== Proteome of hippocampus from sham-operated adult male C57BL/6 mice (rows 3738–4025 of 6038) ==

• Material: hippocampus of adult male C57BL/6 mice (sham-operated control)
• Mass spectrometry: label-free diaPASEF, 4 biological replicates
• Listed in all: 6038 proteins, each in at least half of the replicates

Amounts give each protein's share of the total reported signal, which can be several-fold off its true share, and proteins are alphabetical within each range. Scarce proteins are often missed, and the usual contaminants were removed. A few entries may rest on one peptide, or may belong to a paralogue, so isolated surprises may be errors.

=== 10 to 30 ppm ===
Aacs (Acetoacetyl-CoA synthetase); Aass (Alpha-aminoadipic semialdehyde synthase, mitochondrial); Abhd3 (Phospholipase ABHD3); Abhd4 ((Lyso)-N-acylphosphatidylethanolamine lipase); Acp2 (Lysosomal acid phosphatase); Acsl5 (Long-chain-fatty-acid--CoA ligase 5); Adcy2 (Adenylate cyclase type 2); Adgra1 (Adhesion G protein-coupled receptor A1); Agap1 (Arf-GAP with GTPase, ANK repeat and PH domain-containing protein 1); Agpat5 (1-acyl-sn-glycerol-3-phosphate acyltransferase epsilon); Ankrd28 (Serine/threonine-protein phosphatase 6 regulatory ankyrin repeat subunit A); Anpep (Aminopeptidase N); Ap3b1 (AP-3 complex subunit beta-1); Arhgap12 (Rho GTPase-activating protein 12); Arhgap21 (Rho GTPase-activating protein 21); Arhgap5 (Rho GTPase-activating protein 5).
Arl1 (ADP-ribosylation factor-like protein 1); Arl6 (ADP-ribosylation factor-like protein 6); Arvcf (Splicing regulator ARVCF); Atg16l1 (Autophagy-related protein 16-1); Atox1 (Copper transport protein ATOX1); Atp2c1 (Calcium-transporting ATPase type 2C member 1); B3gat3 (Galactosylgalactosylxylosylprotein 3-beta-glucuronosyltransferase 3); Bace1 (Beta-secretase 1); Bcl2l1 (Bcl-2-like protein 1); Bcl2l2 (Bcl-2-like protein 2); Brap (BRCA1-associated protein); Bzw2 (eIF5-mimic protein 1); Cacna1c (Voltage-dependent L-type calcium channel subunit alpha-1C); Cacng3 (Voltage-dependent calcium channel gamma-3 subunit); Camk1 (Calcium/calmodulin-dependent protein kinase type 1); Ccdc136 (Coiled-coil domain-containing protein 136).
Ccdc25 (Coiled-coil domain-containing protein 25); Ccz1 (Vacuolar fusion protein CCZ1 homolog); Cdh10 (Cadherin-10); Cdh8 (Cadherin-8); Cdk16 (Cyclin-dependent kinase 16); Cdk18 (Cyclin-dependent kinase 18); Cfap251 (Cilia- and flagella-associated protein 251); Cfdp1 (Craniofacial development protein 1); Chga (Chromogranin-A); Chpt1 (Cholinephosphotransferase 1); Chrm4 (Muscarinic acetylcholine receptor M4); Ciao1 (Probable cytosolic iron-sulfur protein assembly protein CIAO1); Clca3a1 (Calcium-activated chloride channel regulator 3A-1); Clcn4 (H(+)/Cl(-) exchange transporter 4); Clic1 (Chloride intracellular channel protein 1); Clns1a (Methylosome subunit pICln).
Cnnm2 (Metal transporter CNNM2); Coa7 (Cytochrome c oxidase assembly factor 7); Cog7 (Conserved oligomeric Golgi complex subunit 7); Commd2 (COMM domain-containing protein 2); Commd3 (COMM domain-containing protein 3); Commd7 (COMM domain-containing protein 7); Coq3 (Ubiquinone biosynthesis O-methyltransferase, mitochondrial); Coq5 (2-methoxy-6-polyprenyl-1,4-benzoquinol methylase, mitochondrial); Cpm (Carboxypeptidase M); Creld1 (Protein disulfide isomerase Creld1); Cstf1 (Cleavage stimulation factor subunit 1); Ctnnbl1 (Beta-catenin-like protein 1); Ctsl (Procathepsin L); Ddc (Aromatic-L-amino-acid decarboxylase); Ddx46 (Probable ATP-dependent RNA helicase DDX46); Derl1 (Derlin-1).
Dock7 (Dedicator of cytokinesis protein 7); Dpm3 (Dolichol-phosphate mannosyltransferase subunit 3); Dpp7 (Dipeptidyl peptidase 2); Dpp8 (Dipeptidyl peptidase 8); Emc10 (ER membrane protein complex subunit 10); Ep400 (E1A-binding protein p400); Ephb2 (Ephrin type-B receptor 2); Erlin1 (Erlin-1); Exoc6 (Exocyst complex component 6); F3 (Tissue factor); F8a1 (40-kDa huntingtin-associated protein); Faim (Fas apoptotic inhibitory molecule 1); Fam163b (Protein FAM163B); Fam210b (Protein FAM210B, mitochondrial); Fam81a (Protein FAM81A); Fdx2 (Ferredoxin-2, mitochondrial).
Fhit (Bis(5'-adenosyl)-triphosphatase); Fibp (Acidic fibroblast growth factor intracellular-binding protein); Fip1l1 (Pre-mRNA 3'-end-processing factor FIP1); Foxk2 (Forkhead box protein K2); Fsd1l (FSD1-like protein); Fto (Alpha-ketoglutarate-dependent dioxygenase FTO); Fxr2 (RNA-binding protein FXR2); Fyttd1 (UAP56-interacting factor); Gabra3 (Gamma-aminobutyric acid receptor subunit alpha-3); Gale (UDP-glucose 4-epimerase); Gatm (Glycine amidinotransferase, mitochondrial); Gba2 (Non-lysosomal glucosylceramidase); Gfer (FAD-linked sulfhydryl oxidase ALR); Gfpt1 (Glutamine--fructose-6-phosphate aminotransferase [isomerizing] 1); Gfra2 (GDNF family receptor alpha-2); Gjb6 (Gap junction beta-6 protein).
Gm2a (Ganglioside GM2 activator); Gnal (Guanine nucleotide-binding protein G(olf) subunit alpha); Golph3 (Golgi phosphoprotein 3); Golt1b (Vesicle transport protein GOT1B); Gpaa1 (GPI-anchor transamidase component GPAA1); Gpr162 (Probable G-protein coupled receptor 162); Gpr22 (G-protein coupled receptor 22); Gprc5b (G-protein coupled receptor family C group 5 member B); Grik2 (Glutamate receptor ionotropic, kainate 2); Hars2 (Histidine--tRNA ligase, mitochondrial); Helz2 (3'-5' exoribonuclease HELZ2); Herc4 (Probable E3 ubiquitin-protein ligase HERC4); Hmgb3 (High mobility group protein B3); Hmgn5 (High mobility group nucleosome-binding domain-containing protein 5); Hypk (Huntingtin-interacting protein K); Iah1 (Isoamyl acetate-hydrolyzing esterase 1 homolog).
Ik (Protein Red); Ilvbl (2-hydroxyacyl-CoA lyase 2); Inpp5b (Type II inositol 1,4,5-trisphosphate 5-phosphatase); Insr (Insulin receptor); Kcna5 (Potassium voltage-gated channel subfamily A member 5); Kcnip2 (A-type potassium channel modulatory protein KCNIP2); Kcnj4 (Inward rectifier potassium channel 4); Krt18 (Keratin, type I cytoskeletal 18); Krt8 (Keratin, type II cytoskeletal 8); Lamtor2 (Ragulator complex protein LAMTOR2); Lpar1 (Lysophosphatidic acid receptor 1); Lpcat2 (Lysophosphatidylcholine acyltransferase 2); Lrfn3 (Leucine-rich repeat and fibronectin type-III domain-containing protein 3); Lrrtm4 (Leucine-rich repeat transmembrane neuronal protein 4); Luzp1 (Leucine zipper protein 1); Lynx1 (Ly-6/neurotoxin-like protein 1).
Maea (E3 ubiquitin-protein transferase MAEA); Map3k5 (Mitogen-activated protein kinase kinase kinase 5); Marchf5 (E3 ubiquitin-protein ligase MARCHF5); Mbnl2 (Muscleblind-like protein 2); Mcam (Cell surface glycoprotein MUC18); Mef2d (Myocyte-specific enhancer factor 2D); Megf9 (Multiple epidermal growth factor-like domains protein 9); Mid2 (Probable E3 ubiquitin-protein ligase MID2); Miga2 (Mitoguardin 2); Mipep (Mitochondrial intermediate peptidase); Mrpl23 (Large ribosomal subunit protein uL23m); Mrpl39 (Large ribosomal subunit protein mL39); Mrpl40 (Large ribosomal subunit protein mL40); Mrps10 (Small ribosomal subunit protein uS10m); Mrps15 (Small ribosomal subunit protein uS15m); Mrps26 (Small ribosomal subunit protein mS26).
Mrps27 (Small ribosomal subunit protein mS27); Mrps30 (Large ribosomal subunit protein mL65); Mrps31 (Small ribosomal subunit protein mS31); Mrps6 (Small ribosomal subunit protein bS6m); Mta1 (Metastasis-associated protein MTA1); Mta3 (Metastasis-associated protein MTA3); Mturn (Maturin); Mtus2 (Microtubule-associated tumor suppressor candidate 2 homolog); Mvb12a (Multivesicular body subunit 12A); Mvk (Mevalonate kinase); Naa30 (N-alpha-acetyltransferase 30); Nars2 (Asparaginyl-tRNA synthetase); Ncbp1 (Nuclear cap-binding protein subunit 1); Nek7 (Serine/threonine-protein kinase Nek7); Neo1 (Neogenin); Nfia (Nuclear factor 1 A-type).
Nhp2 (H/ACA ribonucleoprotein complex subunit 2); Nid2 (Nidogen-2); Nop58 (Nucleolar protein 58); Npc1 (NPC intracellular cholesterol transporter 1); Npc2 (NPC intracellular cholesterol transporter 2); Osbpl9 (Oxysterol-binding protein-related protein 9); Pacsin3 (Protein kinase C and casein kinase II substrate protein 3); Palmd (Palmdelphin); Pdcd6 (Programmed cell death protein 6); Pde4c (3',5'-cyclic-AMP phosphodiesterase 4C); Pdlim1 (PDZ and LIM domain protein 1); Pex14 (Peroxisomal membrane protein PEX14); Phkg1 (Phosphorylase b kinase gamma catalytic chain, skeletal muscle/heart isoform); Pigk (GPI-anchor transamidase); Pir (Pirin); Plaat3 (Phospholipase A and acyltransferase 3).
Plcd1 (1-phosphatidylinositol 4,5-bisphosphate phosphodiesterase delta-1); Plscr3 (Phospholipid scramblase 3); Plxnc1 (Plexin-C1); Pnkd (Probable thioesterase PNKD); Ppm1k (Protein phosphatase Mn(2+)-dependent 1K); Ppp1r11 (E3 ubiquitin-protein ligase PPP1R11); Prkab2 (5'-AMP-activated protein kinase subunit beta-2); Prpf3 (U4/U6 small nuclear ribonucleoprotein Prp3); Ptges2 (Prostaglandin E synthase 2); Ptgr3 (Prostaglandin reductase-3); Ptpn1 (Tyrosine-protein phosphatase non-receptor type 1); Ptpn5 (Tyrosine-protein phosphatase non-receptor type 5); Ptrh2 (Peptidyl-tRNA hydrolase 2, mitochondrial); Pvalb (Parvalbumin alpha); Q9CYS6 (Uncharacterized protein C2orf72 homolog); Rae1 (mRNA export factor).
Retreg3 (Reticulophagy regulator 3); Rgs10 (Regulator of G-protein signaling 10); Rmc1 (Regulator of MON1-CCZ1 complex); Rnf114 (E3 ubiquitin-protein ligase RNF114); Rnf126 (E3 ubiquitin-protein ligase RNF126); RO60 (RNA-binding protein Ro60); Robo2 (Roundabout homolog 2); Rpl22l1 (Ribosomal protein eL22-like 1); Rprd1a (Regulation of nuclear pre-mRNA domain-containing protein 1A); Rps6ka3 (Ribosomal protein S6 kinase alpha-3); Rps6ka5 (Ribosomal protein S6 kinase alpha-5); S100a16 (Protein S100-A16); Sap18 (Histone deacetylase complex subunit SAP18); Scaf4 (SR-related and CTD-associated factor 4); Scrg1 (Scrapie-responsive protein 1); Sdhaf2 (Succinate dehydrogenase assembly factor 2, mitochondrial).
Sec16a (Protein transport protein Sec16A); Sel1l (Protein sel-1 homolog 1); Serinc1 (Serine incorporator 1); Serpini1 (Neuroserpin); Sf3b6 (Splicing factor 3B subunit 6); Shisa9 (Protein shisa-9); Sigmar1 (Sigma non-opioid intracellular receptor 1); Skic8 (Superkiller complex protein 8); Slc12a9 (Solute carrier family 12 member 9); Slc20a1 (Sodium-dependent phosphate transporter 1); Slc4a7 (Sodium bicarbonate cotransporter 3); Slc6a3 (Sodium-dependent dopamine transporter); Slc6a4 (Sodium-dependent serotonin transporter); Smarcb1 (SWI/SNF-related matrix-associated actin-dependent regulator of chromatin subfamily B member 1); Smcr8 (Guanine nucleotide exchange protein SMCR8); Smim1 (Small integral membrane protein 1).
Smim15 (Small integral membrane protein 15); Smpd1 (Sphingomyelin phosphodiesterase); Snx16 (Sorting nexin-16); Snx32 (Sorting nexin-32); Spata2l (Spermatogenesis-associated protein 2-like protein); Sqor (Sulfide:quinone oxidoreductase, mitochondrial); Sra1 (Steroid receptor RNA activator 1); Srrm1 (Serine/arginine repetitive matrix protein 1); Stam2 (Signal transducing adapter molecule 2); Stk11 (Serine/threonine-protein kinase STK11); Sumo1 (Small ubiquitin-related modifier 1); Supt4h1a/Supt4h1b (Transcription elongation factor SPT4-A); Supt5h (Transcription elongation factor SPT5); Sv2c (Synaptic vesicle glycoprotein 2C); Syt11 (Synaptotagmin-11); Syt13 (Synaptotagmin-13).
Tbc1d1 (TBC1 domain family member 1); Tbc1d5 (TBC1 domain family member 5); Thnsl2 (Threonine synthase-like 2); Thumpd1 (THUMP domain-containing protein 1); Tiam1 (Rho guanine nucleotide exchange factor TIAM1); Tiam2 (Rho guanine nucleotide exchange factor TIAM2); Tinagl1 (Tubulointerstitial nephritis antigen-like); Tk2 (Thymidine kinase 2, mitochondrial); Tm9sf3 (Transmembrane 9 superfamily member 3); Tmcc1 (Transmembrane and coiled-coil domains protein 1); Tmed5 (Transmembrane emp24 domain-containing protein 5); Tmed8 (Protein TMED8); Tmem205 (Transmembrane protein 205); Tmem62 (Transmembrane protein 62); Tmem97 (Sigma intracellular receptor 2); Tmsb10 (Thymosin beta-10).
Tor1aip1 (Torsin-1A-interacting protein 1); Trappc10 (Trafficking protein particle complex subunit 10); Tsc1 (Hamartin); Tsc2 (Tuberin); Tsc22d1 (TSC22 domain family protein 1); Ttbk1 (Tau-tubulin kinase 1); Ttc19 (Tetratricopeptide repeat protein 19, mitochondrial); Ttpal (Alpha-tocopherol transfer protein-like); Tubgcp2 (Gamma-tubulin complex component 2); Txnl4a (Thioredoxin-like protein 4A); Ubac2 (Ubiquitin-associated domain-containing protein 2); Ube2a (Ubiquitin-conjugating enzyme E2 A); Ube2f (NEDD8-conjugating enzyme UBE2F); Ube4a (Ubiquitin conjugation factor E4 A); Ublcp1 (Ubiquitin-like domain-containing CTD phosphatase 1); Ubqln4 (Ubiquilin-4).
Ubxn7 (UBX domain-containing protein 7); Urod (Uroporphyrinogen decarboxylase); Usp10 (Ubiquitin carboxyl-terminal hydrolase 10); Usp39 (Ubiquitin carboxyl-terminal hydrolase 39); Usp47 (Ubiquitin carboxyl-terminal hydrolase 47); Washc4 (WASH complex subunit 4); Wdr20 (WD repeat-containing protein 20); Wdr45 (WD repeat domain phosphoinositide-interacting protein 4); Wdr5 (WD repeat-containing protein 5); Wdr82 (WD repeat-containing protein 82); Ybx1 (Y-box-binding protein 1); Yif1b (Protein YIF1B); Yrdc (Threonylcarbamoyl-AMP synthase); Zdhhc5 (Palmitoyltransferase ZDHHC5); Zmpste24 (CAAX prenyl protease 1 homolog); Zyx (Zyxin).